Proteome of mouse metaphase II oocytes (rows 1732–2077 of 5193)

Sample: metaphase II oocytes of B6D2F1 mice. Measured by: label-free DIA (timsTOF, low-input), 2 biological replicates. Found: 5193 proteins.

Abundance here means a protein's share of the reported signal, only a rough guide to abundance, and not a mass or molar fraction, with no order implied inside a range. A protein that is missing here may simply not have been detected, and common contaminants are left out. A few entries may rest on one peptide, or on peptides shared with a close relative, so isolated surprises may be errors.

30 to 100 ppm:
- Abcb9 ABC-type oligopeptide transporter ABCB9 [Q9JJ59]
- Abcc1 Multidrug resistance-associated protein 1 [O35379]
- Abcf1 ATP-binding cassette sub-family F member 1 [Q6P542]
- Acaa1b 3-ketoacyl-CoA thiolase B, peroxisomal [Q8VCH0]
- Acad11 Acyl-CoA dehydrogenase family member 11 [Q80XL6]
- Acat2 Acetyl-CoA acetyltransferase, cytosolic [Q8CAY6]
- Acot3 Acyl-coenzyme A thioesterase 3 [Q9QYR7]
- Acsf2 Medium-chain acyl-CoA ligase ACSF2, mitochondrial [Q8VCW8]
- Acsl4 Long-chain-fatty-acid--CoA ligase 4 [Q9QUJ7]
- Actl6a Actin-like protein 6A [Q9Z2N8]
- Ado 2-aminoethanethiol dioxygenase [Q6PDY2]
- Agfg1 Arf-GAP domain and FG repeat-containing protein 1 [Q8K2K6]
- Agps Alkyldihydroxyacetonephosphate synthase, peroxisomal [Q8C0I1]
- Ahsa2 Activator of 90 kDa heat shock protein ATPase homolog 2 [Q8N9S3]
- Aimp1 Aminoacyl tRNA synthase complex-interacting multifunctional protein 1 [P31230]
- Akap1 A-kinase anchor protein 1, mitochondrial [O08715]
- Ampd2 AMP deaminase 2 [Q9DBT5]
- Anln Anillin [Q8K298]
- Ap3b1 AP-3 complex subunit beta-1 [Q9Z1T1]
- Apmap Adipocyte plasma membrane-associated protein [Q9D7N9]
- Arhgap17 Rho GTPase-activating protein 17 [Q3UIA2]
- Arhgef16 Rho guanine nucleotide exchange factor 16 [Q3U5C8]
- Atg2a Autophagy-related protein 2 homolog A [Q6P4T0]
- Atp2b1 Plasma membrane calcium-transporting ATPase 1 [G5E829]
- Atp8a1 Phospholipid-transporting ATPase IA [P70704]
- Aurkc Aurora kinase C [O88445]
- Bcap29 B-cell receptor-associated protein 29 [Q61334]
- Bhmt Betaine--homocysteine S-methyltransferase 1 [O35490]
- Bloc1s5 Biogenesis of lysosome-related organelles complex 1 subunit 5 [Q8R015]
- Bnip1 Vesicle transport protein SEC20 [Q6QD59]
- C3 Complement C3 [P01027]
- Cab39 Calcium-binding protein 39 [Q06138]
- Calcoco1 Calcium-binding and coiled-coil domain-containing protein 1 [Q8CGU1]
- Calm1/Calm2/Calm3 Calmodulin-1 [P0DP26]
- Capn2 Calpain-2 catalytic subunit [O08529]
- Capns1 Calpain small subunit 1 [O88456]
- Carm1 Histone-arginine methyltransferase CARM1 [Q9WVG6]
- Cbr4 3-oxoacyl-[acyl-carrier-protein] reductase [Q91VT4]
- Ccdc124 Coiled-coil domain-containing protein 124 [Q9D8X2]
- Ccndbp1 Cyclin-D1-binding protein 1 [Q3TVC7]
- Ccs Copper chaperone for superoxide dismutase [Q9WU84]
- Cdc42bpb Serine/threonine-protein kinase MRCK beta [Q7TT50]
- Cdca8 Borealin [Q8BHX3]
- Cdk2 Cyclin-dependent kinase 2 [P97377]
- Cep57l1 Centrosomal protein CEP57L1 [Q8VDS7]
- Chd4 Chromodomain-helicase-DNA-binding protein 4 [Q6PDQ2]
- Cherp Calcium homeostasis endoplasmic reticulum protein [Q8CGZ0]
- Cisd2 CDGSH iron-sulfur domain-containing protein 2 [Q9CQB5]
- Ckap2 Cytoskeleton-associated protein 2 [Q3V1H1]
- Cldn4 Claudin-4 [O35054]
- Cmtr1 Cap-specific mRNA (nucleoside-2'-O-)-methyltransferase 1 [Q9DBC3]
- Cmtr2 Cap-specific mRNA (nucleoside-2'-O-)-methyltransferase 2 [Q8BWQ4]
- Cnot7 CCR4-NOT transcription complex subunit 7 [Q60809]
- Coro7 Coronin-7 [Q9D2V7]
- Cpap Centrosomal P4.1-associated protein [Q569L8]
- Cpsf1 Cleavage and polyadenylation specificity factor subunit 1 [Q9EPU4]
- Crabp2 Cellular retinoic acid-binding protein 2 [P22935]
- Crip2 Cysteine-rich protein 2 [Q9DCT8]
- Csde1 Cold shock domain-containing protein E1 [Q91W50]
- Csrp1 Cysteine and glycine-rich protein 1 [P97315]
- Ctnnd1 Catenin delta-1 [P30999]
- Cul3 Cullin-3 [Q9JLV5]
- Dctn3 Dynactin subunit 3 [Q9Z0Y1]
- Ddhd1 Phospholipase DDHD1 [Q80YA3]
- Ddx27 Probable ATP-dependent RNA helicase DDX27 [Q921N6]
- Dennd11 DENN domain-containing protein 11 [Q3UHG7]
- Dipk1a Divergent protein kinase domain 1A [Q9D6I7]
- Diras2 GTP-binding protein Di-Ras2 [Q5PR73]
- Dlgap4 Disks large-associated protein 4 [B1AZP2]
- Dnajb11 DnaJ homolog subfamily B member 11 [Q99KV1]
- Dnajc19 Mitochondrial import inner membrane translocase subunit TIM14 [Q9CQV7]
- Dnpep Aspartyl aminopeptidase [Q9Z2W0]
- Drap1 Dr1-associated corepressor [Q9D6N5]
- Drg1 Developmentally-regulated GTP-binding protein 1 [P32233]
- Dsp Desmoplakin [E9Q557]
- Dtymk Thymidylate kinase [P97930]
- Dym Dymeclin [Q8CHY3]
- Dync1i2 Cytoplasmic dynein 1 intermediate chain 2 [O88487]
- Echdc1 Ethylmalonyl-CoA decarboxylase [Q9D9V3]
- Eif2b2 Translation initiation factor eIF2B subunit beta [Q99LD9]
- Eif3e Eukaryotic translation initiation factor 3 subunit E [P60229]
- Eif3h Eukaryotic translation initiation factor 3 subunit H [Q91WK2]
- Eif4enif1 Eukaryotic translation initiation factor 4E transporter [Q9EST3]
- Eif5b Eukaryotic translation initiation factor 5B [Q05D44]
- Enpp5 Ectonucleotide pyrophosphatase/phosphodiesterase family member 5 [Q9EQG7]
- Entpd2 Ectonucleoside triphosphate diphosphohydrolase 2 [O55026]
- Eny2 Transcription and mRNA export factor ENY2 [Q9JIX0]
- Epha7 Ephrin type-A receptor 7 [Q61772]
- Eps15 Epidermal growth factor receptor substrate 15 [P42567]
- Ern1 Serine/threonine-protein kinase/endoribonuclease IRE1 [Q9EQY0]
- Esd S-formylglutathione hydrolase [Q9R0P3]
- Ethe1 Persulfide dioxygenase ETHE1, mitochondrial [Q9DCM0]
- Fam107b Protein FAM107B [Q3TGF2]
- Fam91a1 Protein FAM91A1 [Q3UVG3]
- Fbln1 Fibulin-1 [Q08879]
- Fbxo7 F-box only protein 7 [Q3U7U3]
- Fkbp1a Peptidyl-prolyl cis-trans isomerase FKBP1A [P26883]
- Fkbp5 Peptidyl-prolyl cis-trans isomerase FKBP5 [Q64378]
- Fkbp8 Peptidyl-prolyl cis-trans isomerase FKBP8 [O35465]
- Flad1 FAD synthase [Q8R123]
- Gar1 H/ACA ribonucleoprotein complex subunit 1 [Q9CY66]
- Gcc2 GRIP and coiled-coil domain-containing protein 2 [Q8CHG3]
- Gdi1 Rab GDP dissociation inhibitor alpha [P50396]
- Ghitm Growth hormone-inducible transmembrane protein [Q91VC9]
- Glce D-glucuronyl C5-epimerase [Q9EPS3]
- Gmppb Mannose-1-phosphate guanylyltransferase catalytic subunit beta [Q8BTZ7]
- Gpatch11 G patch domain-containing protein 11 [Q3UFS4]
- Gss Glutathione synthetase [P51855]
- Gstk1 Glutathione S-transferase kappa 1 [Q9DCM2]
- Gtf2a1l TFIIA-alpha and beta-like factor [Q8R4I4]
- Gtf3c5 General transcription factor 3C polypeptide 5 [Q8R2T8]
- Hddc2 5'-deoxynucleotidase HDDC2 [Q3SXD3]
- Heatr6 HEAT repeat-containing protein 6 [Q6P1G0]
- Hectd3 E3 ubiquitin-protein ligase HECTD3 [Q3U487]
- Hells Lymphocyte-specific helicase [Q60848]
- Hibadh 3-hydroxyisobutyrate dehydrogenase, mitochondrial [Q99L13]
- Hint1 Adenosine 5'-monophosphoramidase HINT1 [P70349]
- Hmgb1 High mobility group protein B1 [P63158]
- Hnrnpa3 Heterogeneous nuclear ribonucleoprotein A3 [Q8BG05]
- Hpdl 4-hydroxyphenylpyruvate dioxygenase-like protein [Q8K248]
- Htt Huntingtin [P42859]
- Iars2 Isoleucine--tRNA ligase, mitochondrial [Q8BIJ6]
- Iqgap2 Ras GTPase-activating-like protein IQGAP2 [Q3UQ44]
- Isoc1 Isochorismatase domain-containing protein 1 [Q91V64]
- Itga6 Integrin alpha-6 [Q61739]
- Itpa Inosine triphosphate pyrophosphatase [Q9D892]
- Itsn1 Intersectin-1 [Q9Z0R4]
- Jpt1 Jupiter microtubule associated homolog 1 [P97825]
- Jup Junction plakoglobin [Q02257]
- Kars1 Lysine--tRNA ligase [Q99MN1]
- Kdsr 3-ketodihydrosphingosine reductase [Q6GV12]
- Kiaa2013 Uncharacterized protein KIAA2013 [Q91X21]
- Kif11 Kinesin-like protein KIF11 [Q6P9P6]
- Kif2a Kinesin-like protein KIF2A [P28740]
- Kpna1 Importin subunit alpha-5 [Q60960]
- Kras GTPase KRas [P32883]
- Ksr1 Kinase suppressor of Ras 1 [Q61097]
- Lancl2 LanC-like protein 2 [Q9JJK2]
- Laptm4a Lysosomal-associated transmembrane protein 4A [Q60961]
- Larp4 La-related protein 4 [Q8BWW4]
- Larp4b La-related protein 4B [Q6A0A2]
- Ldhd Probable D-lactate dehydrogenase, mitochondrial [Q7TNG8]
- Lig1 DNA ligase 1 [P37913]
- Lmf2 Lipase maturation factor 2 [Q8C3X8]
- Lzic Protein LZIC [Q8K3C3]
- Lztfl1 Leucine zipper transcription factor-like protein 1 [Q9JHQ5]
- Map3k4 Mitogen-activated protein kinase kinase kinase 4 [O08648]
- Mapkap1 Target of rapamycin complex 2 subunit MAPKAP1 [Q8BKH7]
- Marchf6 E3 ubiquitin-protein ligase MARCHF6 [Q6ZQ89]
- Mars1 Methionine--tRNA ligase, cytoplasmic [Q68FL6]
- Mbtd1 MBT domain-containing protein 1 [Q6P5G3]
- Mccc2 Methylcrotonoyl-CoA carboxylase beta chain, mitochondrial [Q3ULD5]
- Mcmbp Mini-chromosome maintenance complex-binding protein [Q8R3C0]
- Mcts1 Malignant T-cell-amplified sequence 1 [Q9DB27]
- Med18 Mediator of RNA polymerase II transcription subunit 18 [Q9CZ82]
- Mest Mesoderm-specific transcript protein [Q07646]
- Mff Mitochondrial fission factor [Q6PCP5]
- Micu2 Calcium uptake protein 2, mitochondrial [Q8CD10]
- Mipep Mitochondrial intermediate peptidase [A6H611]
- Mmab Corrinoid adenosyltransferase MMAB [Q9D273]
- Mogs Mannosyl-oligosaccharide glucosidase [Q80UM7]
- Mrps5 Small ribosomal subunit protein uS5m [Q99N87]
- Msh2 DNA mismatch repair protein Msh2 [P43247]
- Msra Mitochondrial peptide methionine sulfoxide reductase [Q9D6Y7]
- Mtfr1l Mitochondrial fission regulator 1-like [Q9CWE0]
- Mtfr2 Mitochondrial fission regulator 2 [Q8VED8]
- Mtmr2 Phosphatidylinositol-3,5-bisphosphate 3-phosphatase MTMR2 [Q9Z2D1]
- Mtnd4 NADH-ubiquinone oxidoreductase chain 4 [P03911]
- Nae1 NEDD8-activating enzyme E1 regulatory subunit [Q8VBW6]
- Naxd ATP-dependent (S)-NAD(P)H-hydrate dehydratase [Q9CZ42]
- Ncald Neurocalcin-delta [Q91X97]
- Ncaph Condensin complex subunit 2 [Q8C156]
- Ncln BOS complex subunit NCLN [Q8VCM8]
- Ndc1 Nucleoporin NDC1 [Q8VCB1]
- Ndc80 Kinetochore protein NDC80 homolog [Q9D0F1]
- Ndfip1 NEDD4 family-interacting protein 1 [Q8R0W6]
- Ndrg4 Protein NDRG4 [Q8BTG7]
- Ndufa8 NADH dehydrogenase [ubiquinone] 1 alpha subcomplex subunit 8 [Q9DCJ5]
- Ndufb3 NADH dehydrogenase [ubiquinone] 1 beta subcomplex subunit 3 [Q9CQZ6]
- Ngef Ephexin-1 [Q8CHT1]
- Nhlrc2 NHL repeat-containing protein 2 [Q8BZW8]
- Ninj2 Ninjurin-2 [Q9JL89]
- Nmt1 Glycylpeptide N-tetradecanoyltransferase 1 [O70310]
- Nolc1 Nucleolar and coiled-body phosphoprotein 1 [E9Q5C9]
- Nono Non-POU domain-containing octamer-binding protein [Q99K48]
- Npm1 Nucleophosmin [Q61937]
- Nrbp1 Nuclear receptor-binding protein [Q99J45]
- Nubpl Iron-sulfur cluster transfer protein NUBPL [Q9CWD8]
- Nucb1 Nucleobindin-1 [Q02819]
- Nudcd1 NudC domain-containing protein 1 [Q6PIP5]
- Nudcd2 NudC domain-containing protein 2 [Q9CQ48]
- Nufip2 FMR1-interacting protein NUFIP2 [Q5F2E7]
- Nup54 Nuclear pore complex protein Nup54 [Q8BTS4]
- Opa3 Optic atrophy 3 protein homolog [Q505D7]
- Osbp Oxysterol-binding protein 1 [Q3B7Z2]
- Osbpl9 Oxysterol-binding protein-related protein 9 [A2A8Z1]
- Otub2 Ubiquitin thioesterase OTUB2 [Q9CQX0]
- Oxa1l Mitochondrial inner membrane protein OXA1L [Q8BGA9]
- Pa2g4 Proliferation-associated protein 2G4 [P50580]
- Pak1 Serine/threonine-protein kinase PAK 1 [O88643]
- Pcbd2 Pterin-4-alpha-carbinolamine dehydratase 2 [Q9CZL5]
- Pcm1 Pericentriolar material 1 protein [Q9R0L6]
- Pcmt1 Protein-L-isoaspartate(D-aspartate) O-methyltransferase [P23506]
- Pex1 Peroxisomal ATPase PEX1 [Q5BL07]
- Pex5 Peroxisomal targeting signal 1 receptor [O09012]
- Pfdn1 Prefoldin subunit 1 [Q9CWM4]
- Phf1 PHD finger protein 1 [Q9Z1B8]
- Pigk GPI-anchor transamidase [Q9CXY9]
- Pin4 Peptidyl-prolyl cis-trans isomerase NIMA-interacting 4 [Q9CWW6]
- Pla2g15 Lysosomal phospholipase A and acyltransferase [Q8VEB4]
- Plpp3 Phospholipid phosphatase 3 [Q99JY8]
- Pold2 DNA polymerase delta subunit 2 [O35654]
- Poldip2 Polymerase delta-interacting protein 2 [Q91VA6]
- Pole3 DNA polymerase epsilon subunit 3 [Q9JKP7]
- Polr2a DNA-directed RNA polymerase II subunit RPB1 [P08775]
- Ppif Peptidyl-prolyl cis-trans isomerase F, mitochondrial [Q99KR7]
- Ppp1cc Serine/threonine-protein phosphatase PP1-gamma catalytic subunit [P63087]
- Ppp1r12a Protein phosphatase 1 regulatory subunit 12A [Q9DBR7]
- Ppp2r2d Serine/threonine-protein phosphatase 2A 55 kDa regulatory subunit B delta isoform [Q925E7]
- Ppt2 Lysosomal thioesterase PPT2 [O35448]
- Prc1 Protein regulator of cytokinesis 1 [Q99K43]
- Prdx6 Peroxiredoxin-6 [O08709]
- Prkaca cAMP-dependent protein kinase catalytic subunit alpha [P05132]
- Prodh Proline dehydrogenase 1, mitochondrial [Q9WU79]
- Psap Prosaposin [Q61207]
- Psmg2 Proteasome assembly chaperone 2 [Q9EST4]
- Ptgr2 Prostaglandin reductase 2 [Q8VDQ1]
- Ptpn1 Tyrosine-protein phosphatase non-receptor type 1 [P35821]
- Pts 6-pyruvoyl tetrahydrobiopterin synthase [Q9R1Z7]
- Q3UE31 Uncharacterized protein KIAA0930 homolog
- Q9D9H8 Mitochondrial protein C2orf69 homolog
- Rab12 Ras-related protein Rab-12 [P35283]
- Rab17 Ras-related protein Rab-17 [P35292]
- Rabgap1 Rab GTPase-activating protein 1 [A2AWA9]
- Rae1 mRNA export factor [Q8C570]
- Rala Ras-related protein Ral-A [P63321]
- Ranbp9 Ran-binding protein 9 [P69566]
- Rangap1 Ran GTPase-activating protein 1 [P46061]
- Rbm14 RNA-binding protein 14 [Q8C2Q3]
- Rbm26 RNA-binding protein 26 [Q6NZN0]
- Rela Transcription factor p65 [Q04207]
- Rer1 Protein RER1 [Q9CQU3]
- Rictor Rapamycin-insensitive companion of mTOR [Q6QI06]
- Rnf14 E3 ubiquitin-protein ligase RNF14 [Q9JI90]
- Rnf170 E3 ubiquitin-protein ligase RNF170 [Q8CBG9]
- Rnf181 E3 ubiquitin-protein ligase RNF181 [Q9CY62]
- Rnh1 Ribonuclease inhibitor [Q91VI7]
- Rnps1 RNA-binding protein with serine-rich domain 1 [Q99M28]
- Rock1 Rho-associated protein kinase 1 [P70335]
- Rock2 Rho-associated protein kinase 2 [P70336]
- Rpl30 Large ribosomal subunit protein eL30 [P62889]
- Rpl31 Large ribosomal subunit protein eL31 [P62900]
- Rpl32 Large ribosomal subunit protein eL32 [P62911]
- Rpl34 Large ribosomal subunit protein eL34 [Q9D1R9]
- Rpl35a Large ribosomal subunit protein eL33 [O55142]
- Rpl5 Large ribosomal subunit protein uL18 [P47962]
- Rpl9 Large ribosomal subunit protein uL6 [P51410]
- Rps15 Small ribosomal subunit protein uS19 [P62843]
- Rps6ka1 Ribosomal protein S6 kinase alpha-1 [P18653]
- Rras2 Ras-related protein R-Ras2 [P62071]
- RTRAF RNA transcription, translation and transport factor protein [Q9CQE8]
- Scamp3 Secretory carrier-associated membrane protein 3 [O35609]
- Scyl2 SCY1-like protein 2 [Q8CFE4]
- Sdc1 Syndecan-1 [P18828]
- Sec11a Signal peptidase complex catalytic subunit SEC11A [Q9R0P6]
- Sec16a Protein transport protein Sec16A [E9QAT4]
- Sec62 Translocation protein SEC62 [Q8BU14]
- Sec63 Translocation protein SEC63 homolog [Q8VHE0]
- Selenof Selenoprotein F [Q9ERR7]
- Selenow Selenoprotein W [P63300]
- Septin11 Septin-11 [Q8C1B7]
- Set Protein SET [Q9EQU5]
- Sf3a1 Splicing factor 3A subunit 1 [Q8K4Z5]
- Sh3bp2 SH3 domain-binding protein 2 [Q06649]
- Shkbp1 SH3KBP1-binding protein 1 [Q6P7W2]
- Slc12a7 Solute carrier family 12 member 7 [Q9WVL3]
- Slc25a17 Peroxisomal membrane protein PMP34 [O70579]
- Slc25a20 Mitochondrial carnitine/acylcarnitine carrier protein [Q9Z2Z6]
- Slc38a7 Sodium-coupled neutral amino acid transporter 7 [Q8BWH0]
- Slc44a1 Choline transporter-like protein 1 [Q6X893]
- Slc7a6 Y+L amino acid transporter 2 [Q8BGK6]
- Smap1 Stromal membrane-associated protein 1 [Q91VZ6]
- Smarca2 SWI/SNF-related matrix-associated actin-dependent regulator of chromatin subfamily A member 2 [Q6DIC0]
- Smim8 Small integral membrane protein 8 [Q9CQQ0]
- Snap29 Synaptosomal-associated protein 29 [Q9ERB0]
- Snrnp200 U5 small nuclear ribonucleoprotein 200 kDa helicase [Q6P4T2]
- Snrpb/Snrpn Small nuclear ribonucleoprotein-associated protein B [P27048]
- Snrpf Small nuclear ribonucleoprotein F [P62307]
- Spdl1 Protein Spindly [Q923A2]
- Spr Sepiapterin reductase [Q64105]
- Sptbn1 Spectrin beta chain, non-erythrocytic 1 [Q62261]
- Ssh3 Protein phosphatase Slingshot homolog 3 [Q8K330]
- Stambp STAM-binding protein [Q9CQ26]
- Stom Stomatin [P54116]
- Stxbp2 Syntaxin-binding protein 2 [Q64324]
- Sub1 Activated RNA polymerase II transcriptional coactivator p15 [P11031]
- Sytl2 Synaptotagmin-like protein 2 [Q99N50]
- Tbc1d9b TBC1 domain family member 9B [Q5SVR0]
- Tdrd1 Tudor domain-containing protein 1 [Q99MV1]
- Tex30 Testis-expressed protein 30 [Q3TUU5]
- Thumpd3 tRNA (guanine(6)-N(2))-methyltransferase THUMP3 [P97770]
- Tiparp Protein mono-ADP-ribosyltransferase TIPARP [Q8C1B2]
- Tjp1 Tight junction protein 1 [P39447]
- Tm7sf3 Transmembrane 7 superfamily member 3 [Q9CRG1]
- Tm9sf3 Transmembrane 9 superfamily member 3 [Q9ET30]
- Tmco1 Calcium load-activated calcium channel [Q921L3]
- Tmed5 Transmembrane emp24 domain-containing protein 5 [Q9CXE7]
- Tmem167a Protein kish-A [Q9CR64]
- Tmem258 Dolichyl-diphosphooligosaccharide--protein glycosyltransferase subunit TMEM258 [P61166]
- Tmem43 Transmembrane protein 43 [Q9DBS1]
- Tmem63b Mechanosensitive cation channel TMEM63B [Q3TWI9]
- Tor1aip1 Torsin-1A-interacting protein 1 [Q921T2]
- Tp53bp1 TP53-binding protein 1 [P70399]
- Tpr Nucleoprotein TPR [F6ZDS4]
- Tpx2 Targeting protein for Xklp2 [A2APB8]
- Trafd1 TRAF-type zinc finger domain-containing protein 1 [Q3UDK1]
- Trappc1 Trafficking protein particle complex subunit 1 [Q5NCF2]
- Trappc11 Trafficking protein particle complex subunit 11 [B2RXC1]
- Triqk Triple QxxK/R motif-containing protein [B2B9E1]
- Trnt1 CCA tRNA nucleotidyltransferase 1, mitochondrial [Q8K1J6]
- Tubg2 Tubulin gamma-2 chain [Q8VCK3]
- Txndc9 Thioredoxin domain-containing protein 9 [Q9CQ79]
- Ubap2 Ubiquitin-associated protein 2 [Q91VX2]
- Ube2j1 Ubiquitin-conjugating enzyme E2 J1 [Q9JJZ4]
- Ubr3 E3 ubiquitin-protein ligase UBR3 [Q5U430]
- Unc79 Protein unc-79 homolog [Q0KK59]
- Uqcc1 Ubiquinol-cytochrome c reductase complex assembly factor 1 [Q9CWU6]
- Uqcc2 Ubiquinol-cytochrome c reductase complex assembly factor 2 [Q9CQY6]
- Usp8 Ubiquitin carboxyl-terminal hydrolase 8 [Q80U87]
- Uvrag UV radiation resistance-associated protein [Q8K245]
- Vcpip1 Deubiquitinating protein VCPIP1 [Q8CDG3]
- Vdac1 Non-selective voltage-gated ion channel VDAC1 [Q60932]
- Vipas39 Spermatogenesis-defective protein 39 homolog [Q8BGQ1]
- Vps51 Vacuolar protein sorting-associated protein 51 homolog [Q3UVL4]
- Vps72 Vacuolar protein sorting-associated protein 72 homolog [Q62481]
- Wasf2 Actin-binding protein WASF2 [Q8BH43]
- Wdr26 WD repeat-containing protein 26 [Q8C6G8]
- Wdr48 WD repeat-containing protein 48 [Q8BH57]
- Xpo1 Exportin-1 [Q6P5F9]
- Xpo5 Exportin-5 [Q924C1]
- Xrcc4 DNA repair protein XRCC4 [Q924T3]
- Xrcc6 X-ray repair cross-complementing protein 6 [P23475]
- Xrn2 5'-3' exoribonuclease 2 [Q9DBR1]
- Zc3h3 Zinc finger CCCH domain-containing protein 3 [Q8CHP0]
- Zfyve19 Abscission/NoCut checkpoint regulator [Q9DAZ9]
- Zfyve21 Zinc finger FYVE domain-containing protein 21 [Q8VCM3]